## Acute insulin response of phosphorylation in dexamethasone-treated mouse 3T3-L1 adipocytes (1 to 431 of 1295)

Cultured mouse 3T3-L1 adipocytes were made insulin resistant with the synthetic glucocorticoid dexamethasone, then serum-starved and stimulated with 100 nM insulin or vehicle for 10 minutes. Phosphopeptides were enriched from whole-cell digests and quantified label-free. Excess glucocorticoid is a well-known cause of insulin resistance in people and in adipocytes.

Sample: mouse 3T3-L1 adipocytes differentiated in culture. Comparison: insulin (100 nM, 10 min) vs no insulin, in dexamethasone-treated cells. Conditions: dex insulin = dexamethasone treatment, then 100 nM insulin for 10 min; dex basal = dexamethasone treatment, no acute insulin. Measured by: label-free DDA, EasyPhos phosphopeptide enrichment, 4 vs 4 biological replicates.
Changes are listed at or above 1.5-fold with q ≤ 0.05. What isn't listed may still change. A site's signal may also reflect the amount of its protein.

Of 14837 phosphorylation sites compared, 1051 were higher and 244 lower in “dex insulin” than in “dex basal”.

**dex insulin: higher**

| Gene | Site | Accession | Fold change |
| --- | --- | --- | --- |
| Raph1 | S861 | F2Z3U3 | 170x |
| Tacc2 | T521 | Q9JJG0 | 120x |
| Mapk3 | T203 | Q63844 | 63x |
| Plekhm1 | T435 | Q7TSI1 | 63x |
| Zmat1 | S198 | Q3V0C1 | 57x |
| Pde3b | S421 | Q61409 | 55x |
| Pde3b | S474 | Q61409 | 44x |
| Gab2 | S532 | Q9Z1S8 | 42x |
| Crtc2 | T502 | Q3U182 | 41x |
| Ulk1 | S614 | O70405 | 39x |
| Mapk1 | Y185 | P63085 | 36x |
| Pde3b | S536 | Q61409 | 36x |
| Plekhg3 | S1136 | Q4VAC9 | 35x |
| Ubap2l | T439 | Q80X50 | 32x |
| Afdn | S1795 | Q9QZQ1 | 29x |
| Araf | S186 | P04627 | 29x |
| Araf | T181 | P04627 | 29x |
| Akt1s1 | T247 | Q9D1F4 | 28x |
| Aspscr1 | S279 | Q8VBT9 | 27x |
| Rps6 | S235 | P62754 | 26x |
| Pcif1 | T150 | P59114 | 25x |
| Acaca | S5 | Q5SWU9 | 25x |
| Plekhg3 | S1141 | Q4VAC9 | 24x |
| Dmtn | S29 | Q9WV69 | 24x |
| Mapk3 | Y205 | Q63844 | 24x |
| Sik2 | S545 | Q8CFH6 | 24x |
| Khdrbs1 | T61 | Q60749 | 23x |
| Ahnak | S4906 | E9Q616 | 22x |
| Ubap1 | S146 | Q8BH48 | 22x |
| Ndrg1 | T356 | Q62433 | 20x |
| Ankle2 | S820 | Q6P1H6 | 19x |
| Dennd4c | S1221 | A6H8H2 | 18x |
| Maged1 | S166 | Q9QYH6 | 18x |
| Mast2 | S149 | Q60592 | 18x |
| Errfi1 | S460 | Q99JZ7 | 17x |
| Wnk4 | S676 | Q80UE6 | 17x |
| Ccar2 | S124 | Q8VDP4 | 17x |
| Ubap2l | S436 | Q80X50 | 17x |
| Tom1 | S462 | O88746 | 17x |
| Acin1 | S206 | Q9JIX8 | 17x |
| Tpr | T2205 | F6ZDS4 | 16x |
| Znf106 | S470 | O88466 | 16x |
| Mrtfa | S41 | Q8K4J6 | 16x |
| Rps6 | S240 | P62754 | 16x |
| Spag7 | S219 | Q7TNE3 | 16x |
| Rps6 | S236 | P62754 | 16x |
| Mapk8ip3 | S603 | Q9ESN9 | 16x |
| Bod1l | S1470 | E9Q6J5 | 16x |
| Nfix | S265 | P70257 | 16x |
| Phf3 | S658 | B2RQG2 | 15x |
| Eif4ebp2 | T70 | P70445 | 15x |
| Cav1 | Y25 | P49817 | 15x |
| Irs2 | T1189 | P81122 | 15x |
| Bcl2l11 | S73 | O54918 | 15x |
| Gorasp2 | S418 | Q99JX3 | 15x |
| Clcc1 | S429 and/or S433 | Q99LI2 | 15x |
| Wfs1 | S11 | P56695 | 15x |
| Wfs1 | S9 | P56695 | 15x |
| Pikfyve | S329 | Q9Z1T6 | 15x |
| Washc2 | T833 | Q6PGL7 | 15x |
| Gramd1b | S581 | Q80TI0 | 15x |
| Gorab | S87 | Q8BRM2 | 15x |
| Gigyf2 | S30 | Q6Y7W8 | 14x |
| Arhgap35 | S589 | Q91YM2 | 14x |
| Secisbp2 | S229 | Q3U1C4 | 14x |
| Irs2 | S1190 | P81122 | 14x |
| Tex2 | S265 | Q6ZPJ0 | 13x |
| Cdkn2aip | S124 | Q8BI72 | 13x |
| Numa1 | S1974 | E9Q7G0 | 13x |
| Khdrbs1 | S70 | Q60749 | 13x |
| Gigyf2 | S26 | Q6Y7W8 | 13x |
| Rhbdf2 | S298 | Q80WQ6 | 13x |
| Plekhg3 | S1129 | Q4VAC9 | 13x |
| Tns1 | S912 | E9Q0S6 | 13x |
| Gramd1b | T584 | Q80TI0 | 13x |
| Lpin1 | S356 | Q91ZP3 | 12x |
| Tbc1d4 | S764 | Q8BYJ6 | 12x |
| Abhd15 | S425 | Q5F2F2 | 12x |
| Etv6 | T165 | P97360 | 12x |
| Eef2k | T71 | O08796 | 12x |
| Tbc1d4 | S595 | Q8BYJ6 | 12x |
| Irs1 | S265 | P35569 | 12x |
| Tpr | T2184 | F6ZDS4 | 11x |
| Hdgf | S107 | P51859 | 11x |
| Abi1 | S240 | Q8CBW3 | 11x |
| Larp1b | S184 | F6U5V1 | 11x |
| Atf7 | T326 | Q8R0S1 | 11x |
| Cep170 | T912 | Q6A065 | 11x |
| Epb41l1 | S544 | Q9Z2H5 | 11x |
| Pdcd4 | S76 | Q61823 | 11x |
| Plekhg3 | S1138 | Q4VAC9 | 11x |
| Fkbp15 | T350 | Q6P9Q6 | 11x |
| Nelfa | T277 | Q8BG30 | 11x |
| Stk11ip | S444 | Q3TAA7 | 11x |
| Map7d2 | S357 | A2AG50 | 10x |
| Wbp11 | S600 | Q923D5 | 10x |
| Tnks1bp1 | S1022 | P58871 | 10x |
| Psmf1 | S189 | Q8BHL8 | 10x |
| Phactr4 | S145 | Q501J7 | 10x |
| Slc9a1 | S787 | Q61165 | 10x |
| Irs1 | S325 | P35569 | 10x |
| Hdgfl2 | S450 | Q3UMU9 | 10x |
| Nup35 | S25 | Q8R4R6 | 10x |
| Taf6 | S636 | Q62311 | 10x |
| Sorbs1 | S96 | Q62417 | 10x |
| Amfr | S542 | Q9R049 | 9.9x |
| Iqsec1 | S223 | Q8R0S2 | 9.9x |
| Ranbp2 | T2338 | Q9ERU9 | 9.8x |
| Foxo1 | S316 | Q9R1E0 | 9.8x |
| Mindy1 | S103 | Q76LS9 | 9.7x |
| Cav1 | Y6 | P49817 | 9.7x |
| Trim25 | S401 | Q61510 | 9.5x |
| Ppp1r12c | S411 | Q3UMT1 | 9.5x |
| Tjp1 | Y898 | P39447 | 9.5x |
| Akap8 | S201 | Q9DBR0 | 9.4x |
| Iws1 | S667 | Q8C1D8 | 9.3x |
| Spag7 | S202 | Q7TNE3 | 9.2x |
| Scrib | S1287 | Q80U72 | 9.2x |
| Rps6kb1 | S427 | Q8BSK8 | 9.2x |
| Prkag2 | S117 | Q91WG5 | 9.1x |
| Prkag2 | S113 | Q91WG5 | 9.1x |
| Trio | S2462 | Q0KL02 | 9x |
| Trio | S2458 | Q0KL02 | 9x |
| Ahnak | S4890 | E9Q616 | 9x |
| Larp4 | S69 | Q8BWW4 | 8.9x |
| Irs1 | Y608 | P35569 | 8.9x |
| Dbnl | S291 | Q62418 | 8.9x |
| Ric1 | S1016 | Q69ZJ7 | 8.8x |
| Dab2ip | S995 | Q3UHC7 | 8.8x |
| Rab11fip2 | S388 | G3XA57 | 8.7x |
| Cmtm4 | T208 | Q8CJ61 | 8.7x |
| Tnip1 | S83 | Q9WUU8 | 8.5x |
| Mepce | S126 | Q8K3A9 | 8.5x |
| Hbs1l | S63 | Q69ZS7 | 8.5x |
| Tns1 | S604 | E9Q0S6 | 8.4x |
| Irs1 | T525 | P35569 | 8.4x |
| Pde3b | S296 | Q61409 | 8.4x |
| Tacc1 | S376 | Q6Y685 | 8.3x |
| Zmiz2 | S395 | Q8CIE2 | 8.3x |
| Phf2 | S622 | Q9WTU0 | 8.2x |
| Stmn1 | S25 | P54227 | 8.2x |
| Ahnak | S211 | E9Q616 | 8.2x |
| MGI:2138299 | S193 | Q922M7 | 8.1x |
| Rps6kb1 | S441 and/or T444 | Q8BSK8 | 8.1x |

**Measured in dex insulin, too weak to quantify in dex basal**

| Gene | Site | Accession | Replicates detected |
| --- | --- | --- | --- |
| Tsc22d4 | S187 | Q9EQN3 | 4/4 |
| Plekhm1 | S433 | Q7TSI1 | 4/4 |
| Map2k1 | S298 | P31938 | 4/4 |
| Igf1r | Y1163 | Q60751 | 4/4 |
| Slc9a1 | T779 | Q61165 | 4/4 |
| Irs2 | S675 | P81122 | 4/4 |
| Mapk1 | T183 | P63085 | 4/4 |
| Frs2 | T135 | Q8C180 | 4/4 |
| Raph1 | S858 | F2Z3U3 | 4/4 |
| Tns2 | S1000 | Q8CGB6 | 4/4 |
| Mapk1 | T188 | P63085 | 4/4 |
| Crtc2 | S457 | Q3U182 | 4/4 |
| Prkag2 | S157 | Q91WG5 | 4/4 |
| Tns1 | S574 | E9Q0S6 | 4/4 |
| Wdr33 | S1213 | Q8K4P0 | 4/4 |
| Setd1a | T1174 | E9PYH6 | 4/4 |
| Irs2 | S309 | P81122 | 4/4 |
| Ppp2r5b | S20 | Q6PD28 | 4/4 |
| Ppp2r5b | S16 | Q6PD28 | 4/4 |
| Arhgef18 | S1359 | Q6P9R4 | 4/4 |
| Prkag2 | S158 | Q91WG5 | 4/4 |
| Frs2 | T138 | Q8C180 | 4/4 |
| Ccnl2 | S348 | Q9JJA7 | 4/4 |
| Akt1 | Y474 | P31750 | 4/4 |
| Lipe | S597 | P54310 | 4/4 |
| MGI:2140680 | S172 | Q80WR5 | 4/4 |
| Irs1 | S302 | P35569 | 4/4 |
| Mrtfb | S66 | P59759 | 4/4 |
| Wdr33 | S1211 | Q8K4P0 | 4/4 |
| Lnpk | S194 | Q7TQ95 | 4/4 |
| Irs1 | Y147 | P35569 | 4/4 |
| Scrib | S821 | Q80U72 | 4/4 |
| Foxk2 | S419 | Q3UCQ1 | 4/4 |
| Zfyve16 | S927 | Q80U44 | 4/4 |
| Yap1 | S352 | P46938 | 4/4 |
| Mff | T112 | Q6PCP5 | 4/4 |
| Mrtfa | S829 | Q8K4J6 | 4/4 |
| Raf1 | S29 | Q99N57 | 4/4 |
| Arhgap24 | S624 | Q8C4V1 | 4/4 |
| Igf1r | Y1167 | Q60751 | 4/4 |
| Akt1 | T479 | P31750 | 4/4 |
| Cep170b | S421 | Q80U49 | 4/4 |
| Usp10 | S223 | P52479 | 4/4 |
| Rps6ka3 | S375 | P18654 | 4/4 |
| Ddx17 | S492 | Q501J6 | 4/4 |
| Akap11 | S434 | E9Q774 | 4/4 |
| Ranbp2 | T2342 | Q9ERU9 | 4/4 |
| Apbb2 | S341 | Q9DBR4 | 4/4 |
| Znf609 | S467 | Q8BZ47 | 4/4 |
| Nrbf2 | S112 | Q8VCQ3 | 4/4 |
| Frs2 | S155 | Q8C180 | 4/4 |
| Asxl2 | S590 | Q8BZ32 | 4/4 |
| Ist1 | Y245 | Q9CX00 | 4/4 |
| Frs2 | S327 | Q8C180 | 4/4 |
| Zeb1 | S681 | Q64318 | 4/4 |
| Vapb | S144 | Q9QY76 | 4/4 |
| Cast | T224 | P51125 | 4/4 |
| Marf1 | S65 | Q8BJ34 | 4/4 |
| Bicd2 | S331 | Q921C5 | 4/4 |
| Washc2 | S832 | Q6PGL7 | 4/4 |
| Rad23a | S140 | P54726 | 4/4 |
| Cux1 | S1210 and/or S1211 | P53564 | 4/4 |
| Zc3h11a | S741 | Q6NZF1 | 4/4 |
| Sgtb | S297 | Q8VD33 | 4/4 |
| Wiz | S1347 | O88286 | 4/4 |
| Rbbp6 | S1695 | P97868 | 4/4 |
| Anks1a | S461 | P59672 | 4/4 |
| Ppdpf | Y35 | Q9CR37 | 4/4 |
| Fam114a2 | S119 | Q8VE88 | 4/4 |
| Mtss2 | Y567 | Q6P9S0 | 4/4 |
| Rbfox2 | T65 | Q8BP71 | 4/4 |
| Rps6ka1 | S358 | P18653 | 4/4 |
| Ivns1abp | T330 | Q920Q8 | 4/4 |
| Ccdc6 | S318 | D3YZP9 | 4/4 |
| Jpt2 | S97 | Q6PGH2 | 4/4 |
| Cast | S223 | P51125 | 4/4 |
| Phka2 | S735 | Q8BWJ3 | 4/4 |
| Insr | S1304 | P15208 | 4/4 |
| Sos1 | S1213 | Q62245 | 4/4 |
| Cgnl1 | S252 | Q6AW69 | 4/4 |
| Adrb3 | S247 | P25962 | 4/4 |
| Stk10 | T950 | O55098 | 4/4 |
| Ybx1 | S100 | P62960 | 4/4 |
| Cdc42ep1 | T197 | Q91W92 | 4/4 |
| Plin4 | S1136 | O88492 | 4/4 |
| Plpp6 | S20 | Q9D4F2 | 4/4 |
| Srcap | S1859 | A0A087WQ44 | 4/4 |
| Bltp3a | S430 | B2KF50 | 4/4 |
| Ddi2 | S194 | A2ADY9 | 4/4 |
| Dcaf8 | S79 | Q8N7N5 | 4/4 |
| Ndel1 | S215 and/or T219 | Q9ERR1 | 4/4 |
| Washc2 | S867 | Q6PGL7 | 4/4 |
| Dock1 | T1767 | Q8BUR4 | 4/4 |
| Sos1 | T1208 | Q62245 | 4/4 |
| Rragc | T393 | Q99K70 | 4/4 |
| Errfi1 | T126 and/or T130 | Q99JZ7 | 4/4 |
| Gab2 | S143 | Q9Z1S8 | 4/4 |
| Ulk1 | S538 | O70405 | 4/4 |
| Map3k3 | S337 | Q61084 | 4/4 |
| Snd1 | S834 | Q78PY7 | 4/4 |
| Stx4 | Y251 | P70452 | 4/4 |
| Ahcyl1 | S2 | Q80SW1 | 4/4 |
| Bcl9 | S872 | Q9D219 | 4/4 |
| Stx16 | S116 | Q8BVI5 | 4/4 |
| Fbxo30 | S383 | Q8BJL1 | 4/4 |
| Errfi1 | S72 | Q99JZ7 | 4/4 |
| Phc3 | S312 | Q8CHP6 | 4/4 |
| Gab1 | Y660 | Q9QYY0 | 4/4 |
| Slc20a2 | S324 | Q80UP8 | 4/4 |
| Acly | S457 | Q91V92 | 4/4 |
| Gtf2i | S103 | Q9ESZ8 | 4/4 |
| Nelfe | S131 | P19426 | 4/4 |
| Cblb | S977 | Q3TTA7 | 4/4 |
| Mtmr14 | S528 | Q8VEL2 | 4/4 |
| Slk | T673 | O54988 | 4/4 |
| Nfix | S271 | P70257 | 4/4 |
| Irs2 | S343 and/or T347 | P81122 | 4/4 |
| Nup35 | T24 | Q8R4R6 | 4/4 |
| Gapvd1 | S1017 | Q6PAR5 | 4/4 |
| Atg2a | S1246 | Q6P4T0 | 4/4 |
| Atxn1 | S62 | P54254 | 4/4 |
| Washc2 | S798 | Q6PGL7 | 4/4 |
| Numa1 | S1951 | E9Q7G0 | 4/4 |
| Clmn | S358 | Q8C5W0 | 4/4 |
| Adnp | S408 | Q9Z103 | 4/4 |
| Phip | S674 | Q8VDD9 | 4/4 |
| Rfx5 | S535 and/or S538 | Q9JL61 | 4/4 |
| Trim28 | S489 | Q62318 | 4/4 |
| Myo5a | S1650 | Q99104 | 4/4 |
| Ccdc50 | S32 | Q810U5 | 4/4 |
| Lin9 | S65 | Q8C735 | 4/4 |
| Frs2 | S165 | Q8C180 | 4/4 |
| Tmub2 | S113 | Q3V209 | 4/4 |
| Pdzd2 | S1818 | E9Q1M1 | 4/4 |
| Smarce1 | S362 | O54941 | 4/4 |
| Apbb2 | S160 | Q9DBR4 | 4/4 |
| Mon1a | S79 | Q6PDG8 | 4/4 |
| Tsc2 | S939 | Q61037 | 4/4 |
| Helz | S1668 | Q6DFV5 | 4/4 |
| Sec16a | S558 | E9QAT4 | 4/4 |
| Fhod1 | T499 | Q6P9Q4 | 4/4 |
| Znf503 | T104 | Q7TMA2 | 4/4 |
| Ctdspl2 | S28 | Q8BG15 | 4/4 |
| Arhgap22 | S397 | Q8BL80 | 4/4 |

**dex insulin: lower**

| Gene | Site | Accession | Fold change |
| --- | --- | --- | --- |
| Arhgef40 | S1489 | Q3UPH7 | 32x |
| Glcci1 | T101 | Q8K3I9 | 13x |
| Stim1 | S524 | P70302 | 13x |
| Znrd2 | S115 | P56873 | 12x |
| Fnbp1 | S303 | Q80TY0 | 12x |
| Cblb | S480 | Q3TTA7 | 10x |
| Taf9 | S158 | Q8VI33 | 9.5x |
| Tanc1 | S1469 | Q0VGY8 | 9.5x |
| Srrm2 | S1276 | Q8BTI8 | 9.1x |
| Hbs1l | S152 | Q69ZS7 | 8.8x |
| Tp53bp1 | S424 | P70399 | 8.6x |
| Ankrd17 | S2038 | Q99NH0 | 8.3x |
| Epn2 | Y181 | Q8CHU3 | 7.5x |
| Eef2 | T57 and/or T59 | P58252 | 7.2x |
| Akap12 | S1351 | Q9WTQ5 | 7x |
| Pdcd6ip | S554 | Q9WU78 | 6.9x |
| Wiz | S1160 | O88286 | 6.8x |
| Slc12a2 | S74 | P55012 | 5.9x |
| Zscan21 | S296 | Q07231 | 5.4x |
| Snap23 | T24 | O09044 | 5.4x |
| Tnks1bp1 | T890 | P58871 | 5.3x |
| Limk1 | S298 | P53668 | 5.3x |
| Ahnak | S2438 | E9Q616 | 5.2x |
| Optn | S345 | Q8K3K8 | 5x |
| Snapin | S10 | Q9Z266 | 4.9x |
| Tcea1 | S96 | P10711 | 4.9x |
| Atxn2l | S503 | Q7TQH0 | 4.9x |
| Lipe | S512 | P54310 | 4.6x |
| Plec | T4635 | Q9QXS1 | 4.5x |
| Stim1 | T504 | P70302 | 4.4x |
| Ncoa2 | S660 | Q61026 | 4.4x |
| MGI:2138299 | S189 | Q922M7 | 4.4x |
| Foxo1 | S326 | Q9R1E0 | 4.4x |
| Sorbs1 | T1207 | Q62417 | 4.3x |
| Ppfibp1 | S967 | Q8C8U0 | 4.2x |
| Zeb1 | S682 | Q64318 | 4.2x |
| Srrm2 | S1846 | Q8BTI8 | 4.2x |
| Luc7l3 | T303 | Q5SUF2 | 4x |
| Stk3 | T325 | Q9JI10 | 4x |
| Foxo1 | Y345 | Q9R1E0 | 3.9x |
| Rb1cc1 | S1366 | Q9ESK9 | 3.9x |
| Sorbs1 | S1205 | Q62417 | 3.9x |
| Arpp19 | S104 | P56212 | 3.9x |
| Irf2bpl | S204 | Q8K3X4 | 3.8x |
| Irf2bpl | T203 | Q8K3X4 | 3.8x |
| Dbr1 | S494 | Q923B1 | 3.7x |
| Ahnak | S1573 | E9Q616 | 3.7x |
| Nhs | S412 | B1AV60 | 3.6x |
| Pcdh7 | S1011 | A0A0A6YY83 | 3.6x |
| Oxr1 | S204 | Q4KMM3 | 3.6x |
| Trappc12 | S30 | Q8K2L8 | 3.6x |
| Sh2b2 | S581 | Q9JID9 | 3.6x |
| Afap1 | S665 | Q80YS6 | 3.5x |
| Mast3 | S1217 | Q3U214 | 3.5x |
| Arid4a | S160 | F8VPQ2 | 3.4x |
| Hivep2 | S2423 | Q3UHF7 | 3.4x |
| Gtf2f1 | T437 | Q3THK3 | 3.4x |
| Ensa | S109 | P60840 | 3.3x |
| Tnks1bp1 | S429 | P58871 | 3.2x |
| Raph1 | S850 | F2Z3U3 | 3.2x |
| Phka2 | S729 | Q8BWJ3 | 3.1x |
| Rrbp1 | S187 | Q99PL5 | 3.1x |
| Ahnak | S213 | E9Q616 | 3.1x |
| Iws1 | T672 | Q8C1D8 | 3.1x |
| Fkbp15 | S317 | Q6P9Q6 | 3.1x |
| Fkbp15 | S315 | Q6P9Q6 | 3x |
| Nectin1 | S434 | Q9JKF6 | 3x |
| Dync1i2 | S51 | O88487 | 3x |
| Rbm5 | Y620 | Q91YE7 | 3x |
| Tfe3 | S564 | Q64092 | 3x |
| Ybx3 | S328 | Q9JKB3 | 2.9x |
| MGI:2140680 | S180 | Q80WR5 | 2.9x |
| Cdk13 | T1056 and/or T1058 | Q69ZA1 | 2.9x |
| Nfia | S310 | Q02780 | 2.9x |
| Plec | S4633 | Q9QXS1 | 2.9x |
| Nfia | T390 | Q02780 | 2.9x |
| Ahnak | S5508 | E9Q616 | 2.8x |
| Tbc1d4 | S604 | Q8BYJ6 | 2.8x |
| Ahnak | S2566 | E9Q616 | 2.8x |
| Nrip1 | S799 | Q8CBD1 | 2.7x |
| Zranb2 | S288 | Q9R020 | 2.7x |
| Arhgap29 | S554 | Q8CGF1 | 2.7x |
| Mrgbp | S191 | Q9DAT2 | 2.7x |
| Arfip1 | S39 | G5E8V9 | 2.7x |
| Washc2 | S1180 | Q6PGL7 | 2.7x |
| Klf3 | S95 | Q60980 | 2.6x |
| Plin1 | S126 | Q8CGN5 | 2.6x |
| Ahnak | S5596 | E9Q616 | 2.6x |
| Lipe | S651 | P54310 | 2.6x |
| Fnbp1 | S302 | Q80TY0 | 2.6x |
| Tns1 | S1062 | E9Q0S6 | 2.6x |
| Ahnak | S4238 | E9Q616 | 2.6x |
| Prrc2c | T1217 | Q3TLH4 | 2.5x |
| Ptpn14 | S620 | Q62130 | 2.5x |
| Eef2k | S444 | O08796 | 2.5x |
| Syap1 | S298 | Q9D5V6 | 2.5x |
| Ahnak | S2948 | E9Q616 | 2.5x |
| Bcl9l | T986 | Q67FY2 | 2.5x |
| Gtf2f1 | S433 | Q3THK3 | 2.5x |
| Tbc1d15 | S203 | Q9CXF4 | 2.4x |
| Inpp5f | S946 | Q8CDA1 | 2.4x |
| G3bp1 | S229 | P97855 | 2.4x |
| Apc | S1040 | Q61315 | 2.4x |
| Slc4a7 | S250 | Q8BTY2 | 2.4x |
| Gys1 | S711 | Q9Z1E4 | 2.4x |
| Zeb1 | T680 | Q64318 | 2.3x |
| Eef2k | S448 | O08796 | 2.3x |
| Cep170 | S1048 | Q6A065 | 2.3x |
| Phldb1 | T518 | Q6PDH0 | 2.3x |
| Fip1l1 | S483 | Q9D824 | 2.3x |
| Phkb | S19 | Q7TSH2 | 2.3x |
| Sh3rf1 | T747 | Q69ZI1 | 2.3x |
| Slain2 | S392 | Q8CI08 | 2.3x |
| Zeb1 | S678 | Q64318 | 2.2x |
| Ric1 | T991 | Q69ZJ7 | 2.2x |
| Cep170 | T1047 | Q6A065 | 2.2x |
| Snx2 | T101 | Q9CWK8 | 2.2x |
| Ddx3x | S606 | Q62167 | 2.2x |
| Ahnak | S1036 | E9Q616 | 2.2x |
| Ahnak | S5228 | E9Q616 | 2.2x |
| Atxn2 | S697 | O70305 | 2.2x |
| Tsc22d4 | S165 | Q9EQN3 | 2.2x |
| Slain2 | S350 | Q8CI08 | 2.2x |
| Ahnak | S3088 | E9Q616 | 2.2x |
| Abcf1 | S103 | Q6P542 | 2.1x |
| Kif13b | S1798 | A0A286YCV9 | 2.1x |
| Pnn | S100 | O35691 | 2.1x |
| Ppp1r12a | S909 | Q9DBR7 | 2.1x |
| Lrrfip1 | S83 | Q3UZ39 | 2.1x |
| Eepd1 | S25 | Q3TGW2 | 2.1x |
| Zdhhc5 | S398 | Q8VDZ4 | 2.1x |
| Bod1l | S240 | E9Q6J5 | 2.1x |
| Ostf1 | S214 | Q62422 | 2.1x |
| Bod1l | S2898 | E9Q6J5 | 2.1x |
| Snx2 | S119 | Q9CWK8 | 2.1x |
| Msl3 | S404 | Q9WVG9 | 2.1x |
| Srrm2 | T841 | Q8BTI8 | 2.1x |
| Palm | T141 and/or T145 | Q9Z0P4 | 2.1x |
| Ahnak | S5555 | E9Q616 | 2.1x |
| Plin1 | S433 | Q8CGN5 | 2.1x |
| Mast4 | S1368 | Q811L6 | 2x |
| Gpatch4 | S258 | Q3TFK5 | 2x |
| Tbc1d10b | S673 | Q8BHL3 | 2x |

The rising sites include the ERK1/2 activation loops, several Pde3b sites, PRAS40 (Akt1s1) T247, A-Raf and the GLUT4 tether ASPSCR1 (TUG), showing that Akt, mTORC1 and Ras–ERK signalling still respond to insulin. Several sites appear only after insulin, including IGF1R Y1163 in the receptor kinase activation loop and MEK1 S298.